## Nab2 NGFI-A-binding protein 2 in Mus musculus

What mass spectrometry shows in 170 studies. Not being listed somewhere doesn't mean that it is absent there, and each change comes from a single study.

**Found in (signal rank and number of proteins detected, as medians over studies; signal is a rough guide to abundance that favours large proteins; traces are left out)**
cardiac outflow tract [#680 of 6200 (1 study)]
C2C12 cells [#1300 of 6100 (2 studies, 980 to 1500)]
CLU177 cells [#1200 of 4100 (1 study)]
neural stem cells [#1300 of 4000 (1 study)]
forebrain excitatory neurons [#1500 of 4700 (1 study)]
tenocytes [#1900 of 6200 (1 study)]
glomeruli [#2400 of 9700 (1 study)]
naive CD4+ T cells [#1600 of 4200 (2 studies, 1400 to 1800)]
lymph node T cells [#2100 of 7000 (1 study)]
activated CD4+ T cells [#1800 of 4600 (2 studies, 1600 to 1900)]
CD4+ T cells [#2200 of 7100 (5 studies, 2100 to 2400)]
embryonic fibroblasts [#2200 of 6400 (20 studies, middle half 2000 to 3000)]
spinal cord neural stem cells [#2000 of 5400 (1 study)]
activated splenocytes [#2000 of 5000 (1 study)]
naive CD8+ T cells [#2000 of 4700 (2 studies, 700 to 3200)]
kidney glomerulus [#2700 of 8800 (1 study)]
spermatogonia [#2300 of 5900 (2 studies, 1800 to 2700)]
MH22a cells [#2400 of 6300 (1 study)]
CD8+ T cells [#2400 of 6700 (11 studies, middle half 2000 to 3700)]
Th17 cells [#2000 of 4600 (2 studies, 2000 to 2100)]
fibroblasts [#2400 of 6400 (2 studies, 2100 to 2800)]
NIH-3T3 cells [#2200 of 5300 (6 studies, 1600 to 2900)]
cerebellum [#2500 of 6300 (6 studies, 1200 to 2700)]
neural progenitor cells [#1500 of 2400 (1 study)]
immortalized bone marrow-derived macrophages [#2200 of 5100 (3 studies, 1900 to 3600)]
mIMCD3 cells [#2300 of 5400 (1 study)]
C2C12 myotubes [#2300 of 5300 (2 studies, 2300 to 2400)]
thymus [#2900 of 7900 (2 studies, 2500 to 3400)]
T cells [#2700 of 6800 (2 studies, 1900 to 3500)]
glomerulus [#2800 of 7400 (2 studies, 2400 to 3300)]
spinal cord stem cell cultures [#2900 of 7700 (1 study)]
podocytes [#2600 of 5500 (2 studies, 1100 to 4200)]
skin fibroblasts [#2600 of 5400 (1 study)]
spinal cord macrophages [#3300 of 8400 (1 study)]
calvarial osteoblasts [#2500 of 4800 (1 study)]
T-cell blasts [#2400 of 4100 (1 study)]
lung adenocarcinoma cells [#2700 of 5500 (1 study)]
muscle stem cells [#3100 of 6900 (1 study)]
ovary [#3100 of 6900 (2 studies, 3100 to 3200)]
tendon [#2300 of 3600 (1 study)]
cultured microglia [#3200 of 7000 (1 study)]
RAW264.7 cells [#2800 of 5300 (3 studies, 1900 to 2800)]
hepatoma cells [#3600 of 8600 (1 study)]
B16-F10 cells [#3400 of 7400 (1 study)]
posterior presomitic mesoderm [#3500 of 7800 (1 study)]
BMA3.1A7 cells [#3000 of 5500 (1 study)]
testis [#3800 of 8900 (2 studies, 3500 to 4100)]
activated B cells [#3600 of 7800 (2 studies, 3000 to 4100)]
Hepa 1-6 cells [#3200 of 6100 (2 studies, 1200 to 5100)]
MutuDC cells [#3300 of 6400 (1 study)]
BV-2 cells [#3500 of 7100 (2 studies, 3100 to 3900)]
anterior presomitic mesoderm [#3700 of 7800 (1 study)]
Th2 cells [#3600 of 7200 (1 study)]
microglia [#3600 of 7200 (4 studies, 1800 to 4900)]
bone marrow-derived macrophages [#3500 of 6500 (3 studies, 2900 to 4100)]
striatum [#3100 of 5100 (1 study)]
B cells [#3600 of 6800 (2 studies, 3600 to 3700)]
somites [#3900 of 7800 (1 study)]
heart [#3100 of 4900 (1 study)]
cytotoxic T cells [#3600 of 6800 (2 studies, 3500 to 3800)]
MII oocytes [#3200 of 5200 (2 studies, 2900 to 3600)]
cortex [#3600 of 6700 (1 study)]
prefrontal cortex [#3500 of 6200 (1 study)]
pericytes [#3200 of 5000 (1 study)]
LLC cells [#3300 of 5500 (1 study)]
gonadal white adipocytes [#3900 of 7600 (1 study)]
MEF cells [#3300 of 5100 (1 study)]
cerebral cortex [#4000 of 7000 (3 studies, 3000 to 4600)]
hippocampus [#4100 of 7000 (4 studies, 3200 to 5600)]
cortical neurons [#4600 of 8600 (1 study)]
pancreatic epithelial cells [#3600 of 5400 (1 study)]
spleen [#4500 of 8100 (3 studies, 2100 to 5600)]
E0771 cells [#4000 of 6000 (1 study)]
embryonic stem cells [#4200 of 6400 (3 studies, 3000 to 4700)]
γδT17 cells [#4200 of 6100 (1 study)]
brain [#5100 of 8900 (4 studies, 4500 to 5600)]
Neuro-2a cells [#4800 of 7200 (2 studies, 4400 to 5100)]
ML-1 cells [#4800 of 7100 (1 study)]
retina [#4800 of 7300 (1 study)]
lung [#5700 of 9700 (1 study)]
liver [#5200 of 7700 (2 studies, 3100 to 7200)]
dorsal root ganglion [#5600 of 8800 (2 studies, 5000 to 6100)]
visceral adipose tissue [#5600 of 8700 (1 study)]
kidney [#5600 of 8700 (2 studies, 4000 to 7200)]
IMG microglial cells [#5300 of 7700 (2 studies, 5100 to 5500)]
subcutaneous adipose tissue [#5900 of 8700 (1 study)]

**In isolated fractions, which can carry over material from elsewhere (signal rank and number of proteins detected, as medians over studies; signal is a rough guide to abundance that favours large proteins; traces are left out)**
brain, pericentric heterochromatin [#360 of 2800 (1 study)]
brain, nucleus [#490 of 3100 (1 study)]
liver, pericentric heterochromatin [#640 of 2100 (1 study)]
C2C12 cells, cytoplasm [#1200 of 6900 (1 study)]

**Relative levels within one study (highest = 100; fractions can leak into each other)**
podocytes 100, mesangial cells 10
paw skin 100, sciatic nerve 50, dorsal root ganglion 48
cerebellum 100, olfactory bulb 41, frontal cortex 38, septum 36, down to hippocampus 31

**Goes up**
primary B cells from mouse lymph nodes, activated in culture; LPS + IL-4 stimulation vs naive: 5.6x (n=3)
primary B cells from mouse lymph nodes, activated in culture; rapamycin vs no rapamycin, both with anti-IgM + anti-CD40 + IL-4: 1.9x (n=3)
primary B cells from mouse lymph nodes; activated vs naive: 6.8x (n=3)
CD19+ B cells sorted from lymph nodes of adult C57BL/6 mice; LPS and IL-4 (24 h) vs naive: 1.5x (n=3)
B cells purified from lymph nodes of adult C57BL/6 mice; anti-IgM (40 h) vs naive: 3.2x (n=3)
B cells purified from lymph nodes of adult C57BL/6 mice; anti-IgM + anti-CD40 (40 h) vs naive: 2.5x (n=3)
B cells purified from lymph nodes of adult C57BL/6 mice; anti-IgM + anti-CD40 + IL-4 (40 h) vs naive: 4.3x (n=3)
B cells purified from lymph nodes of adult C57BL/6 mice; anti-IgM + IL-4 (40 h) vs naive: 5.5x (n=3)
brain of C57BL/6J mice; 4 weeks vs 1 week of age: 3.1x (n=9)
primary CD4+ T cells from mice transduced with an empty vector; CD3/CD28 activation for 24 h vs non-stimulated, empty vector: 2x (n=4)
CD8+ T cells from wild-type mice; CD3/CD28 stimulation for 48 h vs not stimulated, Foxk1 knockout: 2.5x (n=4)
decellularized extracellular matrix of colon from mice; DSS colitis day 10 vs healthy: 1.6x (n=5)
in vitro activated cytotoxic T lymphocytes from mouse, maintained in IL-2; 4.5 h anti-CD3 restimulation vs IL-2 only, wild type: 2.7x (n=4)
in vitro activated cytotoxic T lymphocytes from mouse, maintained in IL-2; 4.5 h anti-CD3 restimulation vs IL-2 only, Usp30 knockout: 2.9x (n=4)
cytotoxic CD8+ T cells (CTL) generated in culture from P14 TCR-transgenic mouse lymphocytes; TCR restimulation (4 h) vs unstimulated: 11x (n=3)
mouse cytotoxic T lymphocytes (CD8+ effector T cells) expanded in culture; anti-CD3 restimulation (4.5 h) vs IL-2 maintained unstimulated, both untreated: 2.4x (n=4)
mouse embryonic stem cells (E14TG2a) differentiated towards epiblast-like cells; 6 h of epiblast-like cell induction vs untreated: 61x (n=4)
mouse Hepa1-6 hepatoma cells; 6-AN/Cys@ZIF-8 (24 h) vs untreated: 1.9x (n=4)
liver of male C57BL/6 mice; CCl4 vs olive oil control: 1.3x (n=3)
naive CD4+ T cells purified from spleens of mice; 24 h activation with anti-CD3/CD28 vs resting, young mice: 3.4x (n=3)
NIH 3T3 mouse fibroblasts embedded in 3D collagen type I matrices; anoxia vs normoxia, both in soft collagen matrix: 3.2x (n=3)
sorted male germ cells from mouse testis; zygotene vs leptotene spermatocytes: quantified only in Zygotene (n=3)
testis of six-week-old male C57 mice; NHWD870 (4 mg/kg, 3 weeks) vs untreated: 1.3x (n=3)

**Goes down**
primary B cells from mouse lymph nodes; MYCi361 vs untreated, both activated: 1.7x (n=3)
splenic CD23+ B cells from mice, purified and stimulated in vitro; TLR9 ligand added vs none, in wild-type B cells stimulated with anti-IgM and anti-CD40: 3.4x (n=4)
splenic CD23+ B cells from mice, purified and stimulated in vitro; TLR9 ligand added vs none, in Rock1 knockout B cells stimulated with anti-IgM and anti-CD40: 3.6x (n=4)
membrane fraction of bone marrow cells from INR leukemic mice co-cultured with bone marrow endothelial cells; Compound 27 Elovl1 inhibitor (7 days) vs vehicle: 2.8x (n=3)
C2C12 mouse myoblast cell lysates; Igf2 GGCT motif deletion vs wild type: 2x
C2C12 mouse myotubes; sorafenib vs DMSO: 2.3x (n=3)
CD8 T cells sorted from lymph nodes of P14 TCR-transgenic mice after in vitro peptide stimulation; PD184352 (2 uM) vs no inhibitor, both GP33-stimulated for 24 h: 1.6x (n=3)
in vitro activated cytotoxic T lymphocytes from mouse, maintained in IL-2; cycloheximide vs none, during 4.5 h anti-CD3 restimulation, wild type: 3.1x (n=4)
in vitro activated cytotoxic T lymphocytes from mouse, maintained in IL-2; cycloheximide vs none, during 4.5 h anti-CD3 restimulation, Usp30 knockout: 2.9x (n=4)
mouse embryonic fibroblasts and early iPSC colonies during reprogramming with Yamanaka factors; CYLD-deficient vs wild-type, day 3 of reprogramming: 2.3x (n=3)
mouse embryonic fibroblasts and early iPSC colonies during reprogramming with Yamanaka factors; CYLD-deficient vs wild-type, day 4 of reprogramming: 2x (n=3)
mouse embryonic fibroblasts and early iPSC colonies during reprogramming with Yamanaka factors; day 3 vs day 0 of reprogramming, wild-type: 2.8x (n=3)
mouse embryonic fibroblasts and early iPSC colonies during reprogramming with Yamanaka factors; day 3 vs day 0 of reprogramming, CYLD-deficient: 2.5x (n=3)
immortalized bone-marrow-derived macrophages from mice; extracellular Kdo2-lipid A (1 ng/mL, 24 h) vs untreated: 1.7x (n=3)
immortalized bone-marrow-derived macrophages from mice; Pam3CSK4 priming then transfected Kdo2-lipid A vs untreated: 2x (n=3)
Lin-negative leukemia stem cells sorted from spleens of leukemic mice; Slc6a6 (TauT) knockout vs wild type: 1.9x (n=5)
cultured primary mouse mast cells; IgE and IL-33 vs untreated: 1.7x (n=4)
cultured primary mouse mast cells; IL-4 and IL-33 vs untreated: 2.2x (n=4)
cultured primary mouse mast cells; IgE, IL-4 and IL-33 vs untreated: 2x (n=4)
mouse MBEC4 brain microvascular endothelial cells; low arginine vs normal arginine medium, both with DMSO: 1.5x (n=3)
mouse embryonic fibroblast (MEF) cells; osmotic stress (sucrose 450 mosm/L, 24 h) vs control medium, both Bpgm knockdown: 2.4x (n=5)
mouse MH22a hepatoma cells; tirapazamine-resistant subline (kept in 5 µM tirapazamine) vs parental line: 1.5x (n=3)
mouse NIH-3T3 fibroblasts; valinomycin vs vehicle: quantified only in DMSO control (n=3)
sorted male germ cells from mouse testis; round spermatids vs late diplotene spermatocytes: 4.7x (n=3)
back skin of adult mice; imiquimod with vehicle gel vs vehicle gel only: 2x (n=6)
in vitro cultured undifferentiated spermatogonia from mouse testis; retinoic acid (36 h) vs untreated: 1.5x (n=3)

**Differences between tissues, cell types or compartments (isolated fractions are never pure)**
Mus musculus; cerebellum vs frontal cortex: 2.6x higher (n=8)
Mus musculus; podocytes vs endothelial cells: 32x higher (n=5)

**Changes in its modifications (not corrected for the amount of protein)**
S147 phosphorylation (Q61127): mouse NIH3T3 cell clones stably expressing human Erk1; day 3 vs day 1 after plating, Erk1 R84H: 2.1x lower (n=3)
S157 phosphorylation (Q61127): quiescent primary lung fibroblasts from mice, grown to confluence in culture; 32 °C vs 37 °C, both in 350 mOsm/l medium: 1.6x lower (n=2)
S159 phosphorylation (Q61127): mouse 3T3-L1 adipocytes differentiated in culture; insulin (100 nM, 10 min) vs no insulin, in control cells: 1.8x higher (n=6)
S159 phosphorylation (Q61127): mouse 3T3-L1 adipocytes differentiated in culture; dexamethasone vs untreated, both insulin-stimulated: 1.5x lower (n=4)
S159 phosphorylation (Q61127): mouse embryonic stem cells (E14TG2a) differentiated towards epiblast-like cells; 6 h of epiblast-like cell induction vs untreated: 7.8x higher (n=4)
S159 phosphorylation (Q61127): mouse embryonic stem cells (E14TG2a) differentiated towards epiblast-like cells; 72 h of epiblast-like cell induction vs untreated: quantified only in 0 min (n=4)
S159 phosphorylation (Q61127): Erk1-knockout, Erk2-null mouse embryonic stem cells expressing analogue-sensitive Erk2 Q103A and inducible cRAF-ErT2; 4OHT induction of cRAF-ErT2 (2 h) vs non-induced, both with DMSO: 1.8x lower (n=3)
S159 phosphorylation (UID110015): mouse IB10 embryonic stem cells; 1 Gy X-rays vs unirradiated, 4 h after irradiation: 1.6x higher (n=6)
S159 phosphorylation (Q61127): mouse NIH3T3 cell clones stably expressing human Erk1; BVD-523 vs no inhibitor, Erk1 R84S, day 3: 1.9x lower (n=3)
S159 and/or S162 phosphorylation (Q61127): brain (anterior left hemisphere) of mice; P301S (PS19) tauopathy model vs wild type: 1.9x lower (n=4)
S162 phosphorylation (Q61127): mouse 3T3-L1 adipocytes differentiated in culture; insulin (100 nM, 10 min) vs no insulin, in control cells: 1.8x higher (n=6)
S162 phosphorylation (Q61127): mouse 3T3-L1 adipocytes differentiated in culture; dexamethasone vs untreated, both insulin-stimulated: 1.5x lower (n=4)
S162 phosphorylation (Q61127): mouse Ba/F3 cells expressing FLT3-ITD with the insertion in the juxtamembrane domain; quizartinib (24 h) vs untreated: 4.2x lower (n=4)
S162 phosphorylation (Q61127): mouse embryonic stem cells (E14TG2a) differentiated towards epiblast-like cells; 6 h of epiblast-like cell induction vs untreated: 9.6x higher (n=4)
S162 phosphorylation (Q61127): mouse embryonic stem cells (E14TG2a) differentiated towards epiblast-like cells; 72 h of epiblast-like cell induction vs untreated: quantified only in 0 min (n=4)
S162 phosphorylation (Q61127): Erk1-knockout, Erk2-null mouse embryonic stem cells expressing analogue-sensitive Erk2 Q103A and inducible cRAF-ErT2; 4OHT induction of cRAF-ErT2 (2 h) vs non-induced, both with DMSO: 2.8x higher (n=3)
S162 phosphorylation (Q61127): Erk1-knockout, Erk2-null mouse embryonic stem cells expressing analogue-sensitive Erk2 Q103A and inducible cRAF-ErT2; 1-NM-PP1 vs DMSO pretreatment, both with 4OHT induction: 2.7x lower (n=3)
S162 phosphorylation (UID110016): mouse IB10 embryonic stem cells; 1 Gy X-rays vs unirradiated, 4 h after irradiation: 1.6x higher (n=6)
S162 phosphorylation (Q61127): quiescent primary lung fibroblasts from mice, grown to confluence in culture; 32 °C vs 37 °C, both in 350 mOsm/l medium: 1.7x lower (n=2)
S162 phosphorylation (Q61127): mouse NIH3T3 cell clones stably expressing human Erk1; BVD-523 vs no inhibitor, Erk1 R84S, day 3: 2x lower (n=3)
S171 phosphorylation (Q61127): mouse 3T3-L1 adipocytes differentiated in culture; chronic insulin vs untreated, both insulin-stimulated: 2.9x higher (n=4)
S171 phosphorylation (Q61127): mouse 3T3-L1 adipocytes differentiated in culture; TNF vs untreated, both insulin-stimulated: 1.5x higher (n=4)
S171 phosphorylation (Q61127): mouse 3T3-L1 adipocytes differentiated in culture; chronic insulin vs untreated, both unstimulated: 2.5x higher (n=4)
S171 phosphorylation (Q61127): mouse 3T3-L1 adipocytes differentiated in culture; TNF vs untreated, both unstimulated: 1.5x higher (n=4)
S171 phosphorylation (Q61127): mouse Ba/F3 pro-B cells expressing JAK2; EPO vs untreated, wild-type JAK2: 2.3x higher (n=4)
S171 phosphorylation (Q61127): mouse Ba/F3 pro-B cells expressing JAK2; ruxolitinib and EPO vs EPO alone, wild-type JAK2: 2.5x lower (n=4)
S171 phosphorylation (Q61127): mouse Ba/F3 cells expressing FLT3-ITD with the insertion in the juxtamembrane domain; quizartinib (24 h) vs untreated: 4.5x lower (n=4)
S171 phosphorylation (Q61127): mouse embryonic stem cells (E14TG2a) differentiated towards epiblast-like cells; 5 min of epiblast-like cell induction vs untreated: 11x higher (n=4)
S171 phosphorylation (Q61127): mouse embryonic stem cells (E14TG2a) differentiated towards epiblast-like cells; 30 min of epiblast-like cell induction vs untreated: 16x higher (n=4)
S171 phosphorylation (Q61127): mouse embryonic stem cells (E14TG2a) differentiated towards epiblast-like cells; 1 h of epiblast-like cell induction vs untreated: 10x higher (n=4)
S171 phosphorylation (Q61127): mouse embryonic stem cells (E14TG2a) differentiated towards epiblast-like cells; 6 h of epiblast-like cell induction vs untreated: 16x higher (n=4)
S171 phosphorylation (Q61127): Erk1-knockout, Erk2-null mouse embryonic stem cells expressing analogue-sensitive Erk2 Q103A and inducible cRAF-ErT2; 4OHT induction of cRAF-ErT2 (2 h) vs non-induced, both with DMSO: 3.2x higher (n=3)
S171 phosphorylation (Q61127): Erk1-knockout, Erk2-null mouse embryonic stem cells expressing analogue-sensitive Erk2 Q103A and inducible cRAF-ErT2; 1-NM-PP1 vs DMSO pretreatment, both with 4OHT induction: 3x lower (n=3)
S171 phosphorylation (Q61127): mouse NIH3T3 cell clones stably expressing human Erk1; BVD-523 vs no inhibitor, Erk1 R84S, day 3: 2.7x lower (n=3)
S479 phosphorylation (Q61127): 3T3-L1 adipocytes differentiated in culture from fibroblasts; BCNU and auranofin (2 h) vs untreated, both stimulated with insulin: 1.6x higher (n=4)
S479 phosphorylation (Q61127): mouse 3T3-L1 adipocytes differentiated in culture; chronic insulin vs untreated, both insulin-stimulated: 2.1x higher (n=4)
S479 phosphorylation (Q61127): mouse 3T3-L1 adipocytes differentiated in culture; chronic insulin vs untreated, both unstimulated: 2.2x higher (n=4)
S479 phosphorylation (Q61127): ULK1/ULK2 double knockout mouse embryonic fibroblasts; human ULK1 re-expression vs vector control, both starved in HBSS: 2.4x lower (n=5)
S479 phosphorylation (Q61127): liver of mice; CIDD-0150612 vs vehicle, both on a high-fat diet with insulin challenge: 2.1x higher (n=9)
S479 phosphorylation (Q61127): quiescent primary lung fibroblasts from mice, grown to confluence in culture; 450 mOsm/l medium vs 350 mOsm/l control, both at 37 °C: 1.9x lower (n=2)
S6 phosphorylation (Q61127): mouse 3T3-L1 adipocytes differentiated in culture; chronic insulin vs untreated, both insulin-stimulated: 4x higher (n=4)
S6 phosphorylation (Q61127): mouse 3T3-L1 adipocytes differentiated in culture; chronic insulin vs untreated, both unstimulated: 2.6x higher (n=4)
S6 phosphorylation (Q61127): mouse 3T3-L1 adipocytes differentiated in culture; dexamethasone vs untreated, both unstimulated: 1.9x lower (n=4)
S6 phosphorylation (Q61127): mouse embryonic stem cells (E14TG2a) differentiated towards epiblast-like cells; 6 h of epiblast-like cell induction vs untreated: 7.3x higher (n=4)